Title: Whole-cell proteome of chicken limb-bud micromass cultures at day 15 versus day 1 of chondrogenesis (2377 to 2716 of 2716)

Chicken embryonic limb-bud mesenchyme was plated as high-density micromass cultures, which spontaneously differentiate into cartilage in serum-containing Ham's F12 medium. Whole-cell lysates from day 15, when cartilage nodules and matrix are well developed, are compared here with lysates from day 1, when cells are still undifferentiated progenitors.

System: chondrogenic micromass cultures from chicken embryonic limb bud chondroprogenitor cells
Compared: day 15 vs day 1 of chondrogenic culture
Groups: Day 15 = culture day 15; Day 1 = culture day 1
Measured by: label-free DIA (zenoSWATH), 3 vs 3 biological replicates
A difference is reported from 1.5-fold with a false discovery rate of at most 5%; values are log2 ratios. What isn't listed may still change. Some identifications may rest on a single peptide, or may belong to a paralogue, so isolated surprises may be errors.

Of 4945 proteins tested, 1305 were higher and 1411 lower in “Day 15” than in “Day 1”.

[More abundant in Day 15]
NUDC, Nuclear distribution protein C homolog — +0.7, 3/3 agree
ISOC1, Isochorismatase domain-containing protein — +0.7, 3/3 agree
SIRT5, NAD-dependent protein deacylase sirtuin-5, mitochondrial — +0.7, 3/3 agree
PSMB4, Proteasome subunit beta — +0.7, 3/3 agree
HSPE1, 10 kDa heat shock protein, mitochondrial — +0.7, 3/3 agree
BPNT1, Uncharacterized protein — +0.7, 3/3 agree
PSMA2, Proteasome subunit alpha type — +0.7, 3/3 agree
PCYT2, CTP:phosphoethanolamine cytidylyltransferase — +0.7, 3/3 agree
XPNPEP3, AMP_N domain-containing protein — +0.7, 3/3 agree
rap, Receptor-associated protein — +0.7, 3/3 agree
REXO2, Exonuclease domain-containing protein — +0.7, 3/3 agree
PIGU, Uncharacterized protein — +0.7, 3/3 agree
HMBS, Hydroxymethylbilane synthase — +0.7, 3/3 agree
LOC107055444, Activated RNA polymerase II transcriptional coactivator p15 — +0.7, 3/3 agree
PMPCA, Alpha-MPP — +0.7, 3/3 agree
ATP6V1C1, V-type proton ATPase subunit C — +0.7, 3/3 agree
CRTAP, Cartilage-associated protein — +0.7, 3/3 agree
BRAF, Serine/threonine-protein kinase B-raf — +0.7, 3/3 agree
SLC25A12, Uncharacterized protein — +0.7, 3/3 agree
WDR44, WD repeat-containing protein 44 — +0.7, 3/3 agree
LOC107049719, Proteasome subunit beta — +0.7, 3/3 agree
ALG9, Mannosyltransferase — +0.7, 3/3 agree
DDR2, Uncharacterized protein — +0.7, 3/3 agree
DAG1, Alpha-dystroglycan — +0.7, 3/3 agree
VAC14, Protein VAC14 homolog — +0.7, 3/3 agree
DYSF, Uncharacterized protein — +0.7, 3/3 agree
PREP, Prolyl endopeptidase — +0.7, 3/3 agree
IFR1, Interferon-related developmental regulator 1 — +0.7, 3/3 agree
SCCPDH, Sacchrp_dh_NADP domain-containing protein — +0.7, 3/3 agree
TMPPE, Transmembrane protein with metallophosphoesterase domain — +0.7, 3/3 agree
XPOT, Exportin-T — +0.7, 3/3 agree
PSMB3, Proteasome subunit beta — +0.7, 3/3 agree
A0A3Q3B247, Ferlin_C domain-containing protein — +0.7, 3/3 agree
RCJMB04_3o14, Sorting nexin-2 — +0.7, 3/3 agree
LOC100857622, EXPERA domain-containing protein — +0.7, 3/3 agree
NUMB, Protein numb homolog — +0.7, 3/3 agree
PCYOX1, Prenylcys_lyase domain-containing protein — +0.7, 3/3 agree
TWF2, Twinfilin-2 — +0.7, 3/3 agree
HARS, Histidine--tRNA ligase — +0.7, 3/3 agree
PAPSS1, 3'-phosphoadenosine-5'-phosphosulfate synthase — +0.7, 3/3 agree
AP3M1, AP-3 complex subunit mu-1 — +0.7, 3/3 agree
RELA, Transcription factor p65 — +0.7, 3/3 agree
BCAP31, Endoplasmic reticulum transmembrane protein — +0.7, 3/3 agree
TXN2, Thioredoxin domain-containing protein — +0.7, 3/3 agree
LOC101748851, Serine/threonine-protein phosphatase — +0.7, 3/3 agree
RTN3, Reticulon — +0.7, 3/3 agree
WDR45B, WD repeat domain phosphoinositide-interacting protein 3 — +0.7, 3/3 agree
cpsmb7, Proteasome subunit beta — +0.7, 3/3 agree
ERLIN1, PHB domain-containing protein — +0.7, 3/3 agree
FDXR, NADPH:adrenodoxin oxidoreductase, mitochondrial — +0.7, 3/3 agree
PFDN5, Uncharacterized protein — +0.7, 3/3 agree
MTMR9, Myotubularin phosphatase domain-containing protein — +0.7, 3/3 agree
PITHD1, PITH domain-containing protein — +0.7, 3/3 agree
RCJMB04_9m1, Lysine--tRNA ligase — +0.7, 3/3 agree
EEF1B2, Elongation factor 1-beta — +0.7, 3/3 agree
RBMX2, Uncharacterized protein — +0.7, 3/3 agree
PPP3CB, Serine/threonine-protein phosphatase — +0.7, 3/3 agree
RAB3GAP1, Rab3 GTPase-activating protein catalytic subunit — +0.7, 3/3 agree
NUTF2, NTF2 domain-containing protein — +0.7, 3/3 agree
C3H6ORF203, C6orf203 homolog — +0.7, 3/3 agree
ADRM1, Proteasomal ubiquitin receptor ADRM1 — +0.7, 3/3 agree
ECHDC2, Uncharacterized protein — +0.7, 3/3 agree
GBA2, Non-lysosomal glucosylceramidase — +0.7, 3/3 agree
A0A1D5PJH1, Adaptin_N domain-containing protein — +0.7, 2/2 agree
PITPNB, Uncharacterized protein — +0.7, 3/3 agree
CHMP3, Uncharacterized protein — +0.7, 3/3 agree
RAB35, Uncharacterized protein — +0.7, 3/3 agree
TTLL8, Uncharacterized protein — +0.7, 3/3 agree
LOC107057078, Aldedh domain-containing protein — +0.7, 3/3 agree
TXNDC12, Thioredoxin domain-containing protein 12 — +0.7, 3/3 agree
R4R035, Envelope polyprotein — +0.7, 3/3 agree
MAGT1, Dolichyl-diphosphooligosaccharide--protein glycosyltransferase subunit MAGT1 — +0.7, 3/3 agree
UCH-6, Ubiquitin carboxyl-terminal hydrolase — +0.7, 3/3 agree
NPNT, Uncharacterized protein — +0.7, 3/3 agree
ALG3, Dol-P-Man:Man(5)GlcNAc(2)-PP-Dol alpha-1,3-mannosyltransferase — +0.7, 3/3 agree
SLC27A1, AMP-binding domain-containing protein — +0.7, 3/3 agree
SRGAP3, Uncharacterized protein — +0.7, 3/3 agree
YARS, Tyrosine--tRNA ligase — +0.7, 3/3 agree
LOC107050883, Peptidylprolyl isomerase — +0.7, 3/3 agree
DAD1, Dolichyl-diphosphooligosaccharide--protein glycosyltransferase subunit DAD1 — +0.7, 3/3 agree
TPD52L2, Uncharacterized protein — +0.7, 3/3 agree
N-RAS, Neuroblastoma RAS viral oncogene-like protein — +0.7, 3/3 agree
CCDC25, Coiled-coil domain-containing protein 25 — +0.7, 3/3 agree
TBC1D22A, Rab-GAP TBC domain-containing protein — +0.7, 3/3 agree
LOC107056280, ADF-H domain-containing protein — +0.7, 3/3 agree
MAP3K3, Uncharacterized protein — +0.7, 2/2 agree
ALDH1A2, Retinal dehydrogenase 2 — +0.7, 3/3 agree
APEH, Acyl-peptide hydrolase — +0.7, 3/3 agree
XPO7, Exportin-7 — +0.7, 3/3 agree
AKR1E2, Aldo_ket_red domain-containing protein — +0.7, 3/3 agree
NANS, AFP-like domain-containing protein — +0.7, 3/3 agree
GNAI1, Guanine nucleotide-binding protein G(i) subunit alpha-2 — +0.7, 3/3 agree
EEF1D, Uncharacterized protein — +0.7, 3/3 agree
GPR107, Uncharacterized protein — +0.7, 3/3 agree
AP3D1, AP-3 complex subunit delta — +0.7, 3/3 agree
PIK3C2B, Phosphatidylinositol-4-phosphate 3-kinase — +0.6, 2/2 agree
STRN3, WD_REPEATS_REGION domain-containing protein — +0.6, 3/3 agree
RIOK3, Serine/threonine-protein kinase RIO3 — +0.6, 3/3 agree
TSN, Component 3 of promoter of RISC — +0.6, 3/3 agree
CRELD2, Uncharacterized protein — +0.6, 3/3 agree
ACY1, N-acyl-L-amino-acid amidohydrolase — +0.6, 3/3 agree
PSMB1, Proteasome subunit beta — +0.6, 3/3 agree
PIP4K2A, Phosphatidylinositol 5-phosphate 4-kinase type-2 alpha — +0.6, 3/3 agree
NCLN, Nicalin — +0.6, 3/3 agree
RAB12, Uncharacterized protein — +0.6, 3/3 agree
VPS11, Vacuolar protein sorting-associated protein 11 homolog — +0.6, 3/3 agree
TMEM263, Transmembrane protein 263 — +0.6, 3/3 agree
HIBCH, 3-hydroxyisobutyryl-CoA hydrolase, mitochondrial — +0.6, 3/3 agree
RCJMB04_13p14, Asparagine--tRNA ligase — +0.6, 3/3 agree
NPEPPS, Uncharacterized protein — +0.6, 3/3 agree
VPS13C, Uncharacterized protein — +0.6, 3/3 agree
PSMA3, Proteasome subunit alpha type — +0.6, 3/3 agree
ATP5S, ATP synthase subunit s, mitochondrial — +0.6, 3/3 agree
CLAPS2, AP-2 complex subunit sigma — +0.6, 3/3 agree
SDHC, Succinate dehydrogenase cytochrome b560 subunit, mitochondrial — +0.6, 3/3 agree
DUSP12, Protein-tyrosine-phosphatase — +0.6, 3/3 agree
DERL1, Derlin — +0.6, 3/3 agree
DYL1, Dynein light chain — +0.6, 3/3 agree
CWF19L2, Uncharacterized protein — +0.6, 2/2 agree
SCO1, Uncharacterized protein — +0.6, 3/3 agree
UBB, Polyubiquitin-B — +0.6, 3/3 agree
A0A1D5NXV3, Aspartate beta-hydroxylase — +0.6, 3/3 agree
NSF, Vesicle-fusing ATPase — +0.6, 3/3 agree
PBEF1, Nicotinamide phosphoribosyltransferase — +0.6, 3/3 agree
ATG5, Autophagy protein 5 — +0.6, 3/3 agree
WDR11, Uncharacterized protein — +0.6, 3/3 agree
NEK7, Protein kinase domain-containing protein — +0.6, 3/3 agree
GPR89A, Uncharacterized protein — +0.6, 3/3 agree
UBE2V1, Ubiquitin-conjugating enzyme E2 variant 1 — +0.6, 3/3 agree
C20orf27, Calponin-homology (CH) domain-containing protein — +0.6, 3/3 agree
TMX2, Thioredoxin domain-containing protein — +0.6, 3/3 agree
LAP3, Cysteinylglycine-S-conjugate dipeptidase — +0.6, 3/3 agree
PGRMC2, Cytochrome b5 heme-binding domain-containing protein — +0.6, 3/3 agree
RRAGA, Ras-related GTP-binding protein — +0.6, 3/3 agree
LOC430766, Transitional endoplasmic reticulum ATPase — +0.6, 3/3 agree
SH3GLB2, Endophilin-B2 — +0.6, 3/3 agree
A0A3Q2U3S6, Protoporphyrinogen oxidase — +0.6, 3/3 agree
IGF2R, Fibronectin type-II domain-containing protein — +0.6, 3/3 agree
CNP, 2',3'-cyclic-nucleotide 3'-phosphodiesterase — +0.6, 3/3 agree
A0A3Q2UBQ4, TPR_REGION domain-containing protein — +0.6, 3/3 agree
FDX1, Adrenodoxin, mitochondrial — +0.6, 3/3 agree
SEPSECS, O-phosphoseryl-tRNA(Sec) selenium transferase — +0.6, 3/3 agree
RPEL1, Ribulose-phosphate 3-epimerase — +0.6, 3/3 agree
DCTN6, Dynactin subunit 6 — +0.6, 3/3 agree
STK26, Protein kinase domain-containing protein — +0.6, 3/3 agree
GNAI2, Guanine nucleotide-binding protein G(i) subunit alpha-2 — +0.6, 3/3 agree
GRHPR, Uncharacterized protein — +0.6, 3/3 agree
SETD7, Histone-lysine N-methyltransferase SETD7 — +0.6, 3/3 agree
CHMP1A, Charged multivesicular body protein 1a — +0.6, 3/3 agree
TMX3, Thioredoxin domain-containing protein — +0.6, 3/3 agree
EFL1, Tr-type G domain-containing protein — +0.6, 3/3 agree
OPTN, Optineurin — +0.6, 3/3 agree
RARS, Arginine--tRNA ligase, cytoplasmic — +0.6, 3/3 agree
PPP2R5E, Serine/threonine protein phosphatase 2A regulatory subunit — +0.6, 3/3 agree
PSMA1, Proteasome subunit alpha type — +0.6, 3/3 agree
RRAGC, Ras-related GTP-binding protein — +0.6, 3/3 agree
C1GALT1, Glycoprotein-N-acetylgalactosamine 3-beta-galactosyltransferase 1 — +0.6, 3/3 agree
ELP6, Elongator complex protein 6 — +0.6, 3/3 agree
SEC23IP, Uncharacterized protein — +0.6, 3/3 agree
AMDHD2, N-acetylglucosamine-6-phosphate deacetylase — +0.6, 3/3 agree
IGSF9, Calponin-homology (CH) domain-containing protein — +0.6, 3/3 agree
APBB2, PID domain-containing protein — +0.6, 3/3 agree
DNAJC1, Uncharacterized protein — +0.6, 3/3 agree
LMINA, Uncharacterized protein — +0.6, 3/3 agree
JMY, WH2 domain-containing protein — +0.6, 3/3 agree
VPS13A, Uncharacterized protein — +0.6, 3/3 agree
AIMP2, Aminoacyl tRNA synthase complex-interacting multifunctional protein 2 — +0.6, 3/3 agree
UBE2D1, UBC core domain-containing protein — +0.6, 3/3 agree
PUDP, Uncharacterized protein — +0.6, 3/3 agree
CYFIP1, Cytoplasmic FMR1-interacting protein — +0.6, 3/3 agree
FXR1, Uncharacterized protein — +0.6, 3/3 agree
NEDD1, WD_REPEATS_REGION domain-containing protein — +0.6, 3/3 agree
ANP32A, LRRcap domain-containing protein — +0.6, 3/3 agree
DHRS11, Dehydrogenase/reductase SDR family member 11 — +0.6, 3/3 agree

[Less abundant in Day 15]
CCT5, CCT-epsilon — -0.7, 3/3 agree
WDR47, Uncharacterized protein — -0.7, 3/3 agree
PARS2, Prolyl-tRNA synthetase — -0.7, 3/3 agree
NUDT2, Bis(5'-nucleosyl)-tetraphosphatase [asymmetrical] — -0.7, 3/3 agree
RPL27A, 60S ribosomal protein L27a — -0.7, 3/3 agree
RRP15, RRP15-like protein — -0.7, 3/3 agree
RFTN2, Uncharacterized protein — -0.7, 3/3 agree
MRTO4, Ribosome assembly factor mrt4 — -0.7, 3/3 agree
C2H6orf52, tRNA selenocysteine 1-associated protein 1 — -0.7, 3/3 agree
THOC5, THO complex subunit 5 homolog — -0.7, 3/3 agree
TP53BP2, Uncharacterized protein — -0.7, 2/2 agree
PDK3, Protein-serine/threonine kinase — -0.7, 3/3 agree
BCCIP, Protein BCCIP homolog — -0.7, 3/3 agree
CWC27, PPIase cyclophilin-type domain-containing protein — -0.7, 3/3 agree
HOMER3, WH1 domain-containing protein — -0.7, 2/2 agree
PPP1CC, Serine/threonine-protein phosphatase — -0.7, 3/3 agree
DAPK3, Protein kinase domain-containing protein — -0.7, 3/3 agree
LPCAT1, Uncharacterized protein — -0.7, 3/3 agree
NOC3L, Nucleolar complex protein 3 homolog — -0.7, 3/3 agree
ABI1, Uncharacterized protein — -0.7, 3/3 agree
ARL6IP1, Uncharacterized protein — -0.7, 3/3 agree
RINT1, Uncharacterized protein — -0.7, 3/3 agree
LBR, 3-beta-hydroxysterol Delta (14)-reductase — -0.7, 3/3 agree
RCJMB04_32p8, Smg4_UPF3 domain-containing protein — -0.7, 3/3 agree
PTPMT1, Uncharacterized protein — -0.7, 3/3 agree
AARSD1, AA_TRNA_LIGASE_II_ALA domain-containing protein — -0.7, 3/3 agree
NAPA, Uncharacterized protein — -0.7, 3/3 agree
TCERG1, Uncharacterized protein — -0.7, 3/3 agree
NOC2L, Nucleolar complex protein 2 homolog — -0.7, 3/3 agree
ABCF2, Uncharacterized protein — -0.7, 3/3 agree
KRR1, KRR1 small subunit processome component — -0.7, 3/3 agree
WDR3, WD_REPEATS_REGION domain-containing protein — -0.7, 3/3 agree
RPS27, 40S ribosomal protein S27 — -0.7, 3/3 agree
ALYREF, RRM domain-containing protein — -0.7, 3/3 agree
ISCA1, Iron-sulfur cluster assembly 1 homolog, mitochondrial — -0.7, 3/3 agree
KPNA5, IBB domain-containing protein — -0.7, 3/3 agree
MYO1B, Uncharacterized protein — -0.7, 3/3 agree
INTS11, Cleavage and polyadenylation-specific factor 3-like protein — -0.7, 3/3 agree
A0A3Q2U4V7, Carbohydrate sulfotransferase — -0.7, 3/3 agree
USP24, Ubiquitinyl hydrolase 1 — -0.7, 3/3 agree
NKTR, PPIase cyclophilin-type domain-containing protein — -0.7, 3/3 agree
PDCD2, Dihydroxyacetone phosphate acyltransferase — -0.7, 3/3 agree
RCJMB04_32j5, TPR_REGION domain-containing protein — -0.7, 3/3 agree
UBE2E2, UBC core domain-containing protein — -0.7, 3/3 agree
RBBP6, Uncharacterized protein — -0.7, 3/3 agree
SRSF5A, Serine/arginine-rich splicing factor 5a — -0.7, 3/3 agree
TAF6, TAF domain-containing protein — -0.7, 3/3 agree
ZW10, Uncharacterized protein — -0.7, 3/3 agree
DNM1, Dynamin GTPase — -0.7, 3/3 agree
RCJMB04_1f20, Deacetylase sirtuin-type domain-containing protein — -0.7, 2/2 agree
CCDC59, Uncharacterized protein — -0.7, 3/3 agree
KIF3B, Kinesin-like protein — -0.7, 3/3 agree
PIP5K1A, PIPK domain-containing protein — -0.7, 3/3 agree
MAK16, Protein MAK16 homolog — -0.7, 3/3 agree
F1NIS2, Transmembrane protein 119 — -0.7, 3/3 agree
MTMR1, Phosphatidylinositol-3,5-bisphosphate 3-phosphatase — -0.7, 3/3 agree
MRPS23, MRP-S23 domain-containing protein — -0.7, 3/3 agree
SHROOM2, Uncharacterized protein — -0.7, 3/3 agree
DDX52, RNA helicase — -0.7, 3/3 agree
ETV6, Uncharacterized protein — -0.7, 2/2 agree
RETSAT, Uncharacterized protein — -0.7, 3/3 agree
ITGA11, VWFA domain-containing protein — -0.7, 3/3 agree
UBE2D3, UBC core domain-containing protein — -0.7, 3/3 agree
MRPL18, Uncharacterized protein — -0.7, 3/3 agree
NDUFV2, NADH dehydrogenase [ubiquinone] flavoprotein 2, mitochondrial — -0.7, 3/3 agree
GMPS, Glutamine amidotransferase — -0.7, 3/3 agree
LEPR, Uncharacterized protein — -0.7, 3/3 agree
CA8, Alpha-carbonic anhydrase domain-containing protein — -0.7, 3/3 agree
SF3B1, SF3b1 domain-containing protein — -0.7, 3/3 agree
MRPL2, 60S ribosomal protein L8 — -0.7, 3/3 agree
HNRNPLL, Uncharacterized protein — -0.7, 3/3 agree
STK25, Protein kinase domain-containing protein — -0.7, 3/3 agree
NUP88, Uncharacterized protein — -0.7, 3/3 agree
PABPC4, Polyadenylate-binding protein — -0.7, 3/3 agree
TRMT1L, TRMT1-like protein — -0.7, 3/3 agree
DDX3X, RNA helicase — -0.7, 3/3 agree
KLC1, Kinesin light chain — -0.7, 3/3 agree
ATAD1, AAA domain-containing protein — -0.7, 3/3 agree
F1NNF9, Ankyrin repeat and kinase domain containing 1 — -0.7, 3/3 agree
ATF7IP, Activating transcription factor 7-interacting protein 1 — -0.7, 2/2 agree
LYAR, LIM zinc-binding domain-containing protein — -0.7, 3/3 agree
STIP1, Uncharacterized protein — -0.7, 3/3 agree
BRMS1L, Breast cancer metastasis-suppressor 1-like protein — -0.6, 3/3 agree
USP3, Ubiquitin carboxyl-terminal hydrolase — -0.6, 3/3 agree
INPP5A, Inositol-polyphosphate 5-phosphatase — -0.6, 3/3 agree
GTPBP4, Nucleolar GTP-binding protein 1 — -0.6, 3/3 agree
SUPV3L1, ATP-dependent RNA helicase SUPV3L1, mitochondrial — -0.6, 3/3 agree
HMGI-C, High mobility group protein I-C — -0.6, 3/3 agree
ACACA, Acetyl-CoA carboxylase — -0.6, 3/3 agree
MAST2, Non-specific serine/threonine protein kinase — -0.6, 3/3 agree
MGEA5, Protein O-GlcNAcase — -0.6, 3/3 agree
PEX3, Peroxisomal assembly protein PEX3 — -0.6, 3/3 agree
XRCC6, ATP-dependent DNA helicase 2 subunit 1 — -0.6, 3/3 agree
IPO9, Importin N-terminal domain-containing protein — -0.6, 3/3 agree
RPA2, RPA_C domain-containing protein — -0.6, 3/3 agree
SRSF1, Splicing factor, arginine/serine-rich 1 — -0.6, 3/3 agree
GSK3A, Glycogen synthase kinase-3 beta — -0.6, 3/3 agree
R4GH87, Uncharacterized protein — -0.6, 3/3 agree
USF-1, BHLH domain-containing protein — -0.6, 3/3 agree
RCJMB04_3p9, TraB domain-containing protein — -0.6, 3/3 agree
EXOSC3, Ribosomal RNA-processing protein 40 — -0.6, 2/2 agree
CSNK2A2, Protein kinase domain-containing protein — -0.6, 3/3 agree
MRPL34, 39S ribosomal protein L34, mitochondrial — -0.6, 2/2 agree
LRRC8A, Pannexin_like domain-containing protein — -0.6, 3/3 agree
EXOSC9, Exosome complex component RRP45 — -0.6, 3/3 agree
RNF20, E3 ubiquitin protein ligase — -0.6, 3/3 agree
EPS15L1, Uncharacterized protein — -0.6, 3/3 agree
PYC, Pyruvate carboxylase — -0.6, 3/3 agree
EBNA1BP2, Uncharacterized protein — -0.6, 3/3 agree
MED17, Mediator of RNA polymerase II transcription subunit 17 — -0.6, 3/3 agree
C7H2ORF47, Uncharacterized protein — -0.6, 3/3 agree
SLC25A39, Uncharacterized protein — -0.6, 3/3 agree
LRPPRC, Uncharacterized protein — -0.6, 3/3 agree
GLE1, GLE1-like protein — -0.6, 3/3 agree
ATAD3B, AAA domain-containing protein — -0.6, 3/3 agree
POR, NADPH--cytochrome P450 reductase — -0.6, 3/3 agree
OSBPL10, Oxysterol-binding protein — -0.6, 3/3 agree
COPS4, COP9 signalosome complex subunit 4 — -0.6, 3/3 agree
PARG, Poly(ADP-ribose) glycohydrolase — -0.6, 3/3 agree
HNRNPKL, Heterogeneous nuclear ribonucleoprotein K — -0.6, 3/3 agree
CLASP2, Uncharacterized protein — -0.6, 3/3 agree
STAU2, Double-stranded RNA-binding protein Staufen homolog 2 — -0.6, 3/3 agree
JAM3, Uncharacterized protein — -0.6, 3/3 agree
RWDD1, RWD domain-containing protein — -0.6, 3/3 agree
CLPP, Uncharacterized protein — -0.6, 3/3 agree
NDUFS3, Complex I-30kD — -0.6, 3/3 agree
PHB, Prohibitin — -0.6, 3/3 agree
RPS10, S10_plectin domain-containing protein — -0.6, 3/3 agree
HNRNPR, Uncharacterized protein — -0.6, 3/3 agree
WBP11, Uncharacterized protein — -0.6, 3/3 agree
INTS10, Integrator complex subunit 10 — -0.6, 3/3 agree
GAS41, YEATS domain-containing protein 4 — -0.6, 2/2 agree
LOC107051177, RuvB-like helicase — -0.6, 3/3 agree
ACSS3, Propionate--CoA ligase — -0.6, 3/3 agree
SEPTIN9, Septin-type G domain-containing protein — -0.6, 3/3 agree
ZNF207, Uncharacterized protein — -0.6, 3/3 agree
CCT7, T-complex protein 1 subunit eta — -0.6, 3/3 agree
NDUFA9, Epimerase domain-containing protein — -0.6, 3/3 agree
DYNLRB1, Dynein light chain roadblock — -0.6, 3/3 agree
WBSCR22, 18S rRNA (guanine-N(7))-methyltransferase — -0.6, 3/3 agree
NUP54, Uncharacterized protein — -0.6, 3/3 agree
PRKAG2, Uncharacterized protein — -0.6, 3/3 agree
CSK, Tyrosine-protein kinase — -0.6, 3/3 agree
LASP1, LIM and SH3 domain protein 1 — -0.6, 3/3 agree
UHRF2, RING-type E3 ubiquitin transferase — -0.6, 3/3 agree
WDR74, WD_REPEATS_REGION domain-containing protein — -0.6, 3/3 agree
PSMC6, AAA domain-containing protein — -0.6, 3/3 agree
DLG3, Uncharacterized protein — -0.6, 3/3 agree
RHOT2, Mitochondrial Rho GTPase — -0.6, 3/3 agree
UQCRC2, Uncharacterized protein — -0.6, 3/3 agree
RCJMB04_33n14, NADH dehydrogenase [ubiquinone] flavoprotein 1, mitochondrial — -0.6, 3/3 agree
CWF19L1, Uncharacterized protein — -0.6, 3/3 agree
CCDC173, TPH domain-containing protein — -0.6, 3/3 agree
CNOT6, Poly(A)-specific ribonuclease — -0.6, 3/3 agree
SAP30BP, Uncharacterized protein — -0.6, 3/3 agree
MCUR1, Uncharacterized protein — -0.6, 2/2 agree
LSAMP, ChLAMP, g11-isoform — -0.6, 3/3 agree
P22, Calcium-binding protein — -0.6, 3/3 agree
ACADS, Uncharacterized protein — -0.6, 3/3 agree
TCOF1, LisH domain-containing protein — -0.6, 3/3 agree
DDX10, RNA helicase — -0.6, 3/3 agree
METTL3, Uncharacterized protein — -0.6, 3/3 agree
MRPL23, Uncharacterized protein — -0.6, 3/3 agree
AAMP, WD_REPEATS_REGION domain-containing protein — -0.6, 3/3 agree
KIFAP3, Uncharacterized protein — -0.6, 3/3 agree
NCBP3, Nuclear cap-binding protein subunit 3 — -0.6, 3/3 agree